Effect of deubiquitinase inhibitor compound C6 on central carbon metabolites in mouse RAW macrophage cells

Cells of the RAW mouse macrophage cell line were exposed to 2.5 µM compound C6 for 30 minutes, then kept in 1 µM C6 for 7 hours, and compared with cells given DMSO on the same schedule. C6 inhibits deubiquitinases, the enzymes that strip ubiquitin from proteins and thereby control their degradation and signalling. Intermediates of glycolysis, the pentose phosphate pathway and the TCA cycle, along with nucleotides and cofactors, were measured by hydrophilic interaction chromatography with mass spectrometry and normalised to cellular protein.

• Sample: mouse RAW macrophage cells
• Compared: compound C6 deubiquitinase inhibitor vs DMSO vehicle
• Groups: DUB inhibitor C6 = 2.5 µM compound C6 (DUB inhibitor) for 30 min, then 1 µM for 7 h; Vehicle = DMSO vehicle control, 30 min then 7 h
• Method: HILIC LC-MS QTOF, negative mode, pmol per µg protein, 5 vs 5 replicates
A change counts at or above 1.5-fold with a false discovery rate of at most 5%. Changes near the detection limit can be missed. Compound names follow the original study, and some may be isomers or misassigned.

Of 19 compounds compared, none was higher and 3 lower in “DUB inhibitor C6” than in “Vehicle”.

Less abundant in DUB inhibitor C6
• Sedoheptulose 7-phosphate | 2.3×, 5/5 agree
• Malic acid | 1.7×, 5/5 agree
• ADP | 1.5×, 5/5 agree

Sedoheptulose 7-phosphate, an intermediate of the non-oxidative pentose phosphate pathway, shows the largest drop. The TCA cycle intermediate malate and ADP are also lower.